DIG2 – Down-regulator of invasive growth 2, Saccharomyces cerevisiae [Q03373]

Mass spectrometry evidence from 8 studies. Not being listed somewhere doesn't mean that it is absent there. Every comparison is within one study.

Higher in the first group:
• clarified lysate of Saccharomyces cerevisiae BY4742 cells from log-phase culture | desiccated and rehydrated soluble fraction vs total lysate | 1.6x (n=3)

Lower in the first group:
• chromatin fraction of alpha-factor G1-arrested Saccharomyces cerevisiae cells | Zeocin vs untreated, in wild-type cells | 2.3x (n=3)
• whole cells of Saccharomyces cerevisiae strain BY4741 | oleate vs glucose as carbon source | 1.9x (n=4)

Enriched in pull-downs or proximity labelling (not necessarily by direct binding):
• streptavidin pull-downs from Saccharomyces cerevisiae cells | Tpk2-TurboID pull-down vs wild type without TurboID | quantified only in Tpk2-TurboID (n=2)

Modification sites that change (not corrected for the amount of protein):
• S124 phosphorylation (Q03373): W303 Saccharomyces cerevisiae cells synchronized in G1 with alpha factor and released | nocodazole mitotic arrest (90 min) vs early S-phase (30 min) after release from G1 | 1.6x higher (n=3)
• S15 phosphorylation (Q03373): Saccharomyces cerevisiae wild-type cells grown in synthetic dextrose complete medium | nitrogen starvation vs exponential growth, wild type | 1.7x lower (n=6)
• S225 phosphorylation (Q03373): W303 Saccharomyces cerevisiae cells synchronized in G1 with alpha factor and released | nocodazole mitotic arrest (90 min) vs early S-phase (30 min) after release from G1 | 1.5x lower (n=3)
• S225 phosphorylation (Q03373): Saccharomyces cerevisiae cells grown in SD medium | 8 days of starvation vs exponential growth, both untreated | 3.1x lower (n=3)
• S225 phosphorylation (Q03373): Saccharomyces cerevisiae BY4741 cells | starvation vs exponential growth | 8.3x lower (n=2)
• S266 phosphorylation (Q03373): Saccharomyces cerevisiae BY4741 cells | starvation vs exponential growth | 8.2x lower (n=2)
• S270 phosphorylation (Q03373): Saccharomyces cerevisiae BY4741 cells | starvation vs exponential growth | 5.9x lower (n=2)
• S84 phosphorylation (Q03373): Saccharomyces cerevisiae cells grown in SD medium | heat shock vs exponential growth, both untreated | 6.9x lower (n=3)
• S84 phosphorylation (Q03373): Saccharomyces cerevisiae BY4741 cells | starvation vs exponential growth | 4.1x lower (n=2)
• T82 phosphorylation (Q03373): Saccharomyces cerevisiae wild-type cells grown in synthetic dextrose complete medium | nitrogen starvation vs exponential growth, wild type | 2.4x lower (n=6)